**Protein composition of commercial bovine submaxillary mucin (Bos taurus) (rows 1–240 of 3120)**

Bovine submaxillary mucin is a commercial, partly purified extract of cattle submandibular salivary glands, widely used as a model for mucus. It was dissolved in buffer, and its proteins were digested and identified by label-free mass spectrometry after N-glycans were removed with PNGase F. All measurements come from a single lot of the preparation.

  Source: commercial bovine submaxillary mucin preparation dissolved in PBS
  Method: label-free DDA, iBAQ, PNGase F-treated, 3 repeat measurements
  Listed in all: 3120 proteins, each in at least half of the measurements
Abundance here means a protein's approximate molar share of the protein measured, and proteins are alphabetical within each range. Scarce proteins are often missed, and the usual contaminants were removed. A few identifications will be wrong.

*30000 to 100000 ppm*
HBB (Hemoglobin subunit beta) [P02070]; SPLUNC2A (Short palate, lung and nasal epithelium carcinoma-associated protein 2A) [P79124].

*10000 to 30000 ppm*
ACTG1 (Actin, cytoplasmic 2) [P63258]; ALB (Albumin) [P02769]; CA6 (Carbonic anhydrase 6) [P18915]; H2AC20/H2AJ (Histone H2A type 2-C) [A1A4R1]; H2BC11 (Histone H2B) [A5D7N2]; HIST2H3D (Histone H3.2) [P84227]; LOC100295741 (HRPE773-like) [G3MZ19]; LOC104969973 (Lipocln_cytosolic_FA-bd_dom domain-containing protein) [G3X700]; LOC115945178 (Histone H4) [P62803]; SPLUNC2B (Short palate, lung and nasal epithelium carcinoma-associated protein 2B) [P79125]; YWHAE (14-3-3 protein epsilon) [P62261].

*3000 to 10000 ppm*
ACTN4 (Alpha-actinin-4) [A5D7D1]; AGR2 (Anterior gradient 2, protein disulphide isomerase family member) [F1N3J3]; AHCY (Adenosylhomocysteinase) [Q3MHL4]; AKR1A1 (Aldo-keto reductase family 1 member A1) [Q3ZCJ2]; ALDH1A1 (Aldehyde dehydrogenase 1A1) [P48644]; ALDH2 (Aldehyde dehydrogenase, mitochondrial) [P20000]; ALDH9A1 (4-trimethylaminobutyraldehyde dehydrogenase) [Q2KJH9]; APOA1 (Apolipoprotein A-I) [P15497]; BASE (BPI1 domain-containing protein) [Q14V40]; CALR (Calreticulin) [P52193]; CES1 (Carboxylic ester hydrolase) [Q0VCI3]; ENO1 (Alpha-enolase) [Q9XSJ4]; EZR (Ezrin) [P31976]; GAPDH (Glyceraldehyde-3-phosphate dehydrogenase) [P10096]; GDI2 (Rab GDP dissociation inhibitor beta) [P50397]; GPI (Glucose-6-phosphate isomerase) [Q3ZBD7].
GSTA1 (Glutathione S-transferase A1) [Q28035]; GSTM1 (Glutathione S-transferase Mu 1) [Q9N0V4]; GSTP1 (Glutathione S-transferase P) [P28801]; H1-2/H1-1 (Histone H1.2) [P02253]; H2BC12/H2BC15 (Histone H2B type 1) [P62808]; HSP90AA1 (Heat shock protein HSP 90-alpha) [Q76LV2]; HSP90B1 (Endoplasmin) [Q95M18]; HSPA8 (Heat shock cognate 71 kDa protein) [P19120]; IDH1 (Isocitrate dehydrogenase [NADP] cytoplasmic) [Q9XSG3]; KRT18 (Keratin 18) [F6S1Q0]; KRT19 (Keratin, type I cytoskeletal 19) [P08728]; KRT7 (Keratin, type II cytoskeletal 7) [Q29S21]; KRT8 (Keratin, type II cytoskeletal 8) [P05786]; LDHA (L-lactate dehydrogenase A chain) [P19858]; LDHB (L-lactate dehydrogenase B chain) [Q5E9B1]; MDH1 (Malate dehydrogenase, cytoplasmic) [Q3T145].
NANS (N-acetylneuraminate synthase) [Q1RMX7]; NDRG2 (Protein NDRG2) [Q3ZBA8]; P4HB (Protein disulfide-isomerase) [P05307]; PDIA3 (Protein disulfide-isomerase A3) [P38657]; PFN1 (Profilin-1) [P02584]; PGAM1 (Phosphoglycerate mutase 1) [Q3SZ62]; PGD (6-phosphogluconate dehydrogenase, decarboxylating) [Q3ZCI4]; PGM2 (Phosphoglucomutase 2) [A6QQ11]; PKM2 (Pyruvate kinase) [A5D984]; PPIA (Peptidyl-prolyl cis-trans isomerase A) [P62935]; PRDX6 (Peroxiredoxin-6) [O77834]; RAN (GTP-binding nuclear protein Ran) [Q3T054]; RNH1 (Ribonuclease inhibitor) [Q3SZN8]; ST13 (Heat shock 70kD protein binding protein) [A7E3S8]; TFG (TFG protein) [Q3SX36]; TPI1 (Triosephosphate isomerase) [Q5E956].
TSTA3 (GDP-L-fucose synthase) [Q2KIT8]; YWHAZ (14-3-3 protein zeta/delta) [P63103].

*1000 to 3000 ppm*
A0A3Q1LSF0 (Ig-like domain-containing protein); A2M (Alpha-2-macroglobulin) [Q7SIH1]; A5D7Q2 (Ig-like domain-containing protein); ABHD14B (Putative protein-lysine deacylase ABHD14B) [A7YY28]; ACO1 (Cytoplasmic aconitate hydratase) [Q0VCU1]; ACTC1/ACTA1 (Actin, alpha cardiac muscle 1) [Q3ZC07]; ACTR2 (Actin-related protein 2) [A7MB62]; ADH5 (Alcohol dehydrogenase class-3) [Q3ZC42]; ALDOA (Fructose-bisphosphate aldolase) [A6QLL8].
ARF1/ARF3/ARF2 (ADP-ribosylation factor 1) [P84080]; ARF4 (ADP-ribosylation factor 4) [Q3SZF2]; ARPC4 (Actin-related protein 2/3 complex subunit 4) [Q148J6]; ATIC (Bifunctional purine biosynthesis protein ATIC) [Q0VCK0]; ATP5F1B (ATP synthase F(1) complex catalytic subunit beta, mitochondrial) [P00829]; BLVRA (Biliverdin reductase A) [A5D7K0]; CA2 (Carbonic anhydrase 2) [P00921]; CALM (Calmodulin) [P62157]; CAPN1 (Calpain-1 catalytic subunit) [Q27970].
CAPN2 (Calpain-2 catalytic subunit) [Q27971]; CAPNS1 (Calpain small subunit 1) [P13135]; CFL1 (Cofilin-1) [Q5E9F7]; CKB (Creatine kinase B-type) [Q5EA61]; CLIC1 (Chloride intracellular channel protein 1) [Q5E9B7]; CLIC4 (Chloride intracellular channel protein 4) [Q9XSA7]; CMPK1 (UMP-CMP kinase) [Q2KIW9]; CS (Citrate synthase, mitochondrial) [Q29RK1]; ECHDC1 (Ethylmalonyl-CoA decarboxylase) [Q2HJD5].
EEF1A1 (Elongation factor 1-alpha 1) [P68103]; EEF1B (Elongation factor 1-beta) [Q5E983]; EEF1D (Elongation factor 1-delta) [A5D989]; EEF1G (Elongation factor 1-gamma) [Q3SZV3]; EEF2 (Elongation factor 2) [Q3SYU2]; EIF4A2 (Eukaryotic initiation factor 4A-II) [Q3SZ65]; ESD (S-formylglutathione hydrolase) [Q08E20]; G5E513 (Ig mu chain C region); GALM (Galactose mutarotase) [Q5EA79].
GDI1 (Rab GDP dissociation inhibitor alpha) [P21856]; GLOD4 (GLOD4 protein) [A7MBI6]; GMPPB (Mannose-1-phosphate guanylyltransferase catalytic subunit beta) [Q2YDJ9]; GOT1 (Aspartate aminotransferase, cytoplasmic) [P33097]; GOT2 (Aspartate aminotransferase, mitochondrial) [P12344]; GPX1 (Glutathione peroxidase 1) [P00435]; GSTA2 (Glutathione S-transferase A2) [O18879]; GSTM3 (Glutathione S-transferase) [Q2KIV8]; HBA (Hemoglobin subunit alpha) [P01966].
HK1 (Hexokinase) [F1MZV1]; HNRNPA2B1 (Heterogeneous nuclear ribonucleoproteins A2/B1) [Q2HJ60]; HNRNPK (Heterogeneous nuclear ribonucleoprotein K) [Q3T0D0]; HSP90AB1 (Heat shock protein HSP 90-beta) [Q76LV1]; HSPA1B (Heat shock 70 kDa protein 1B) [Q27965]; HSPA5 (Endoplasmic reticulum chaperone BiP) [Q0VCX2]; IDH2 (Isocitrate dehydrogenase [NADP], mitochondrial) [Q04467]; IQGAP1 (IQ motif containing GTPase activating protein 1) [F1MC48]; JCHAIN (Immunoglobulin J chain) [Q3SYR8].
KPNB1 (Karyopherin subunit beta 1) [E1BFV0]; LGALS1 (Galectin-1) [P11116]; LOC100296105 (Kazal-like domain-containing protein) [A0A3Q1M1V3]; LOC104972276 (Prolactin-induced protein) [A0A3Q1N598]; LPO (Lactoperoxidase) [P80025]; MUC19 (Mucin-19) [P98091]; MYL6 (Myosin light polypeptide 6) [P60661]; NPEPPS (Aminopeptidase) [E1BP91]; NUTF2 (Nuclear transport factor 2) [Q32KP9].
OBP (Odorant-binding protein) [P07435]; PCBP1 (Poly(rC)-binding protein 1) [Q5E9A3]; PDIA4 (Protein disulfide-isomerase A4) [Q29RV1]; PDIA6 (Protein disulfide-isomerase A6) [F6QH94]; PGK1 (Phosphoglycerate kinase 1) [Q3T0P6]; PGM1 (Phosphoglucomutase-1) [Q08DP0]; PHGDH (D-3-phosphoglycerate dehydrogenase) [Q5EAD2]; PMM2 (Phosphomannomutase 2) [Q3SZJ9]; PNP (Purine nucleoside phosphorylase) [P55859].
PPP1CB (Serine/threonine-protein phosphatase PP1-beta catalytic subunit) [Q3SWW9]; PRDX1 (Peroxiredoxin-1) [Q5E947]; PRDX2 (Peroxiredoxin-2) [Q9BGI3]; PRKAR2A (cAMP-dependent protein kinase type II-alpha regulatory subunit) [P00515]; PSMA3 (Proteasome subunit alpha type-3) [Q58DU5]; PSMA5 (Proteasome subunit alpha type-5) [Q5E987]; PSMA6 (Proteasome subunit alpha type-6) [Q2YDE4]; PSMB2 (Proteasome subunit beta type-2) [Q5E9K0]; PSMB3 (Proteasome subunit beta type-3) [P33672].
PTGR2 (Prostaglandin reductase 2) [Q32L99]; PYGB (Alpha-1,4 glucan phosphorylase) [F1MU24]; RAB11B (Ras-related protein Rab-11B) [Q3MHP2]; RAB1B (Ras-related protein Rab-1B) [Q2HJH2]; RHOA (Transforming protein RhoA) [P61585]; RPL13 (Large ribosomal subunit protein eL13) [Q56JZ1]; RPL18 (Large ribosomal subunit protein eL18) [Q5E973]; RPL19 (Large ribosomal subunit protein eL19) [Q3T0W9]; RPL22 (Ribosomal protein L22) [F1N301].
RPL23A (Large ribosomal subunit protein uL23) [Q24JY1]; RPL27A (Large ribosomal subunit protein uL15) [Q56K03]; RPL36 (Large ribosomal subunit protein eL36) [Q3T171]; RPL6 (Large ribosomal subunit protein eL6) [Q58DQ3]; RPL7 (Large ribosomal subunit protein uL30) [Q58DT1]; RPL7A (Large ribosomal subunit protein eL8) [Q2TBQ5]; RPLP1 (Large ribosomal subunit protein P1) [Q56K14]; RPS13 (Small ribosomal subunit protein uS15) [Q56JX8]; RPS18 (Small ribosomal subunit protein uS13) [Q3T0R1].
RPS2 (Small ribosomal subunit protein uS5) [O18789]; RPS8 (Small ribosomal subunit protein eS8) [Q5E958]; RPS9 (Small ribosomal subunit protein uS4) [A6QLG5]; S100A2 (Protein S100-A2) [P10462]; SARS1 (Serine--tRNA ligase, cytoplasmic) [Q9GMB8]; SEC13 (Protein SEC13 homolog) [Q3ZCC9]; SERPINA3-7 (Serpin A3-7) [A2I7N3]; SERPINB5 (Serpin B5) [A0A3Q1MA07]; SMS (Spermine synthase) [Q3SZA5].
SOD2 (Superoxide dismutase [Mn], mitochondrial) [P41976]; TAGLN (Transgelin) [Q9TS87]; TALDO1 (Transaldolase) [Q2TBL6]; TF (Serotransferrin) [G3X6N3]; TKT (TKT protein) [A7Z014]; TPT1 (Translationally-controlled tumor protein) [Q5E984]; UBA1 (Ubiquitin-like modifier-activating enzyme 1) [A3KMV5]; UBE2N (Ubiquitin-conjugating enzyme E2 N) [Q0P5K3]; UCHL3 (Ubiquitin carboxyl-terminal hydrolase isozyme L3) [Q2TBG8].
USO1 (General vesicular transport factor p115) [P41541]; VAT1 (Vesicle amine transport 1) [F1MUP9]; VCP (Transitional endoplasmic reticulum ATPase) [Q3ZBT1]; WARS1 (Tryptophan--tRNA ligase, cytoplasmic) [P17248]; YWHAB (14-3-3 protein beta/alpha) [P68250]; YWHAH (14-3-3 protein eta) [P68509]; YWHAQ (14-3-3 protein theta) [Q3SZI4].

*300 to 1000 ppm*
ACO2 (Aconitate hydratase, mitochondrial) [P20004]; ACTR3 (Actin-related protein 3) [P61157]; APRT (Adenine phosphoribosyltransferase) [Q56JW4]; ARCN1 (Coatomer subunit delta) [P53619]; B3VTM3 (Lactotransferrin); BCL2L13 (BCL2 like 13) [F1MNK0]; C3 (Complement C3) [Q2UVX4]; CAPZB (F-actin-capping protein subunit beta) [P79136]; CMAS (N-acylneuraminate cytidylyltransferase) [Q3SZM5]; CNDP2 (Cytosolic non-specific dipeptidase) [Q3ZC84]; CNN1 (Calponin-1) [Q2HJ38]; COPE (Coatomer subunit epsilon) [Q28104]; CPPED1 (Serine/threonine-protein phosphatase CPPED1) [Q58DC0]; CYB5R3 (NADH-cytochrome b5 reductase 3) [P07514]; DPYSL2 (Dihydropyrimidinase-related protein 2) [O02675]; F1N160 (Uncharacterized protein); FKBP4 (Peptidylprolyl isomerase) [F1MU79]; GANAB (Glucosidase II alpha subunit) [F1N6Y1]; GORASP2 (Golgi reassembly stacking protein 2, 55kDa) [Q2TBT2]; GPD1 (Glycerol-3-phosphate dehydrogenase [NAD(+)], cytoplasmic) [Q5EA88]; H1-0 (Histone H1.0) [Q0IIJ2]; HADH (Hydroxyacyl-CoA dehydrogenase) [F1N338]; IGK (IGK protein) [Q05B55]; LTA4H (Leukotriene A-4 hydrolase) [Q3SZH7]; MGC151921 (Odorant-binding protein-like) [Q0IIA2].
NME1-2/NME1-1 (Nucleoside diphosphate kinase A 2) [P52175]; NUCB2 (Nucleobindin 2) [F6Q8A8]; OXCT1 (Succinyl-CoA:3-ketoacid-coenzyme A transferase) [Q24JZ7]; PABPC1 (Polyadenylate-binding protein 1) [P61286]; PCK2 (Phosphoenolpyruvate carboxykinase (GTP)) [F1MDS3]; PDXDC1 (Pyridoxal-dependent decarboxylase domain-containing protein 1) [A7MBC2]; PPP2R1A (Serine/threonine-protein phosphatase 2A 65 kDa regulatory subunit A alpha isoform) [Q32PI5]; PRDX4 (Peroxiredoxin-4) [Q9BGI2]; PSMB4 (Proteasome subunit beta type-4) [Q3T108]; PSMB6 (Proteasome subunit beta type-6) [Q3MHN0]; PYGL (Glycogen phosphorylase, liver form) [Q0VCM4]; RAB6B (Ras-related protein Rab-6B) [A6QR46]; RAC1 (Ras-related C3 botulinum toxin substrate 1) [P62998]; RNPEP (Arginyl aminopeptidase) [G3X743]; RPL27 (Large ribosomal subunit protein eL27) [P61356]; RPL4 (Large ribosomal subunit protein uL4) [Q58DW0]; RPL5 (Large ribosomal subunit protein uL18) [Q58DW5]; RPS27A/UBA52/UBB/… (Ubiquitin-ribosomal protein eS31 fusion protein) [P62992]; SCGB1D (Secretoglobin family 1D member) [A0JNP2]; SEC23B (Protein transport protein Sec23B) [Q3SZN2]; SEC23IP (SEC23 interacting protein) [E1BKW5]; SERPINA3-5 (Serpin A3-5) [A2I7N1]; SRP68 (Signal recognition particle subunit SRP68) [A0A3Q1LNK7]; TAGLN2 (Transgelin-2) [Q5E9F5]; TARS1 (Threonine--tRNA ligase 1, cytoplasmic) [Q3ZBV8].
TXN (Thioredoxin) [O97680]; TXNDC5 (Thioredoxin domain containing 5) [A0A3Q1LUG9]; VCL (Vinculin) [F1N789].

Values are each protein's share of the total iBAQ signal, not absolute amounts, and the three replicates are repeat measurements of one lot, not independent samples. The most abundant proteins are salivary secretory products such as the SPLUNC2 (BPIFA2-like) proteins, carbonic anhydrase 6 and BASE, together with histones and ordinary cytosolic enzymes, which shows the preparation carries considerable gland tissue and nuclear material beyond mucin. Hemoglobin and albumin point to blood in the source tissue. Mucins are densely O-glycosylated and give few tryptic peptides, so peptide-based abundance may understate their share of this material.